== SAUSA300_1667 (Putative glycerophosphoryl diester phosphodiesterase), Staphylococcus aureus ==

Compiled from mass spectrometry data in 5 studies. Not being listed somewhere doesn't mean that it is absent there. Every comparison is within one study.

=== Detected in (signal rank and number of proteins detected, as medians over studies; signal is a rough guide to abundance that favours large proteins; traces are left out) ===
- cultured cells  no. 1000 of 1600 (2 studies, 840 to 1200)

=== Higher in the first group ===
- 6 µM L15 (5 h) vs DMSO — Staphylococcus aureus USA300 Lac (JE2) cells — 2× (n=4)
- 16 h vs 3 h of growth — cells of Staphylococcus aureus USA300 LAC grown in TSB — 1.9× (n=4)
- cefazolin (16 µg/mL) vs untreated — Staphylococcus aureus USA300 JE2 cultures in BHI broth — 3.6× (n=3)
- growth in milk vs growth on bovine serum — Staphylococcus aureus JE2 (MRSA) cultures grown on agar — 1.5× (n=5)

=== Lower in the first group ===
- 500 µM 2,2-dipyridyl (6 h) vs untreated — Staphylococcus aureus USA300 LAC wild-type cells grown in TSB — 1.8× (n=3)
- growth on bovine serum vs growth on BHI — Staphylococcus aureus JE2 (MRSA) cultures grown on agar — 3× (n=5)